== LRRC8B – Volume-regulated anion channel subunit LRRC8B, Homo sapiens [Q6P9F7] ==

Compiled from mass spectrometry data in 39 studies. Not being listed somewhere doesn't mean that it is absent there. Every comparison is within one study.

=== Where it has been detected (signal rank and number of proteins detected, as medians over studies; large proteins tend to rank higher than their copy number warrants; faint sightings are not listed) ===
- prefrontal cortex; #3400 of 8500 (1 study)
- white matter; #3300 of 6900 (1 study)
- Huh7 cells; #4800 of 11000 (1 study)
- cerebral cortex; #3700 of 6200 (2 studies, 3500 to 3900)
- COR-L24 cells; #4400 of 8500 (1 study)
- KCNR cells; #4600 of 8700 (1 study)
- HAP1 cells; #4200 of 7100 (1 study)
- temporal cortex; #3700 of 5300 (1 study)
- D283 Med cells; #5200 of 9600 (1 study)
- Flp-In T-REx 293 cells; #4900 of 8300 (1 study)
- KYSE-270 cells; #5300 of 8300 (1 study)
- SK-MEL-28 cells; #6100 of 11000 (1 study)
- SH-SY5Y cells; #5700 of 9000 (2 studies, 5300 to 6000)
- K562 cells; #5500 of 8100 (1 study)
- NALM-6 cells; #5700 of 8100 (1 study)
- LS180 cells; #6600 of 11000 (1 study)

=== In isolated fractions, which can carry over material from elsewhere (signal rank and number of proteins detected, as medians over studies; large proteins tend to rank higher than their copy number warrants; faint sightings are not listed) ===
- plasma cells, cell surface; #660 of 3500 (1 study)
- REH cells, cell surface; #610 of 2300 (1 study)
- RS4;11 cells, cell surface; #760 of 2600 (1 study)
- IMR-5 cells, plasma membrane; #1300 of 4500 (1 study)

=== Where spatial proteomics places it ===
- plasma membrane; HCC827 cells, NCI-H322 cells, U251 cells, HEK293 cells

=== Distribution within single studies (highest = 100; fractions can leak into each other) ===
- esophagus cancer cell lines 100, bone cancer cell lines 90, ovary cancer cell lines 75, lung cancer cell lines 71, down to thyroid cancer cells 16
- HCC70 cells 100, HCC1937 cells 85, HCC1187 cells 71, HCC1954 cells 53, down to MCF7 cells 38
- HCC2157 cells 100, HCC1599 cells 97, MDA-MB-468 cells 75, BT-549 cells 62, down to MDA-MB-231 cells 39
- REH cells cell surface 100, TOM-1 cells cell surface 84, RS4;11 cells cell surface 70, BEL-1 cells cell surface 64, down to KOPN-8 cells cell surface 19
- 697 cells 100, MHH-CALL-3 cells 95, NALM-16 cells 89, RCH-ACV cells 81, down to MOLT-13 cells 31
- COR-L24 cells 100, KYSE-270 cells 50, SU.86.86 cells 31

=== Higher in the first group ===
- 10-week cortical organoids differentiated from human induced pluripotent stem cells vs human induced pluripotent stem cells (UCLiOO017-A-1 line); cortical organoids (IDMA medium) vs undifferentiated iPSCs: quantified only in IDMA organoid (n=3)
- 10-week cortical organoids differentiated from human induced pluripotent stem cells vs human induced pluripotent stem cells (UCLiOO017-A-1 line); cortical organoids (BrainPhys medium) vs undifferentiated iPSCs: quantified only in BrainPhys organoid (n=3)
- human HEK cells with inducible His-tagged SPG7; doxycycline-induced SPG7 E409Q vs uninduced (DMSO): 1.7× (n=5)
- human Huh7 hepatoma cells; 10 mM FAC vs untreated: 2.4× (n=4)
- H9 human embryonic stem cells differentiating into induced neurons by NGN2 induction; day 4 vs day 0 of neuronal differentiation: 1.9× (n=2)
- H9 human embryonic stem cells differentiating into induced neurons by NGN2 induction; day 6 vs day 0 of neuronal differentiation: 2.2× (n=2)
- H9 human embryonic stem cells differentiating into induced neurons by NGN2 induction; day 8 vs day 0 of neuronal differentiation: 2× (n=2)
- H9 human embryonic stem cells differentiating into induced neurons by NGN2 induction; day 10 vs day 0 of neuronal differentiation: 2.3× (n=2); this study has 3 more such comparisons
- human iPSC-derived cells carrying doxycycline-inducible NGN2, cultured feeder-free; day 7 of neuronal induction vs undifferentiated iPSCs: 1.6× (n=3)
- human iPSC-derived cells carrying doxycycline-inducible NGN2, cultured feeder-free; day 14 of neuronal induction vs undifferentiated iPSCs: 1.7× (n=3)
- human Ff-I01 iPSCs differentiated into hepatocyte-like cells in 2D culture; day 7 of differentiation vs day 0 iPSCs: 1.5× (n=3)
- lysosomes isolated by Lyso-IP from human K562 CRISPRi cells (total lysosomal extract); ATP6V1E1 knockdown vs non-targeting control: 1.4× (n=3)
- human NCI-H1944 lung adenocarcinoma cells; IFN-γ (48 h) vs no IFN-γ, both with negative control siRNA: 1.4× (n=3)
- human PANC-1 pancreatic cancer cells; PRLX-93936 (500 nM, 10 h) vs DMSO: 1.6× (n=3)
- human SH-SY5Y neuroblastoma cells; differentiation for 10 days vs undifferentiated, wild type: 1.7× (n=3)
- PMA-differentiated human THP-1 macrophages; MVA infection (12 h) vs mock-infected (12 h): 1.3× (n=2)

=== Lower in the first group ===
- human HCC827 lung adenocarcinoma cells; gefitinib-resistant HCC827/GR vs parental HCC827: quantified only in HCC827 parental (n=3)
- human HMC3 microglial cells; Torin2 (24 h) vs DMSO: 1.8× (n=3)
- human Ff-I01 iPSCs differentiated into hepatocyte-like cells in 2D culture; day 21 of differentiation vs day 0 iPSCs: 2× (n=3)
- membrane proteins from human lung adenocarcinoma cell lines; CL1-5 cell line vs CL1-0 cell line: 2.4× (n=3)
- in vitro differentiated human SGBS adipocytes; 10 µM TBBPA vs DMSO (4 days): 2.1× (n=4)
- in vitro differentiated human SGBS adipocytes; 10 µM TCBPA vs DMSO (8 days): 3.1× (n=4)

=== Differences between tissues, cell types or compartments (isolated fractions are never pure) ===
- Homo sapiens; cultured fibroblasts vs cultured keratinocytes: 3.7× higher (n=5)
- Homo sapiens cell surface; RS4;11 B-ALL cells vs EBV B lymphoblastoid cells: 2.8× higher (n=3)

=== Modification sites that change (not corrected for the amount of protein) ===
- S177 phosphorylation (Q6P9F7): human HaCaT cells; 10% serum (10 min) vs untreated: 8.1× lower (n=4)
- S184 phosphorylation (Q6P9F7): human HaCaT cells; 10% serum (10 min) vs untreated: 37× higher (n=4)
- S184 phosphorylation (Q6P9F7): human SU-DHL-4 cells; additional 10% serum (10 min) vs untreated: 1.7× higher (n=4)